Title: Spliceosome RNA helicase BAT1 (I79_025672) in Cricetulus griseus [G3INX6]

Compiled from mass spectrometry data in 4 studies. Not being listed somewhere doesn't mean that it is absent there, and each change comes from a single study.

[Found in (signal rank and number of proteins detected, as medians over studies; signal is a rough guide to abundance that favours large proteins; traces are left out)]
- CHO-K1 cells: #1300 of 4200 (2 studies, 850 to 1800)
- CHO-K1GS cells: #3000 of 4700 (1 study)

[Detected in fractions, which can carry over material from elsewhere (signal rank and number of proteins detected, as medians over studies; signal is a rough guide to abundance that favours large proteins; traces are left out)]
- CHO cells, subcellular fractions pooled: #940 of 4600 (1 study)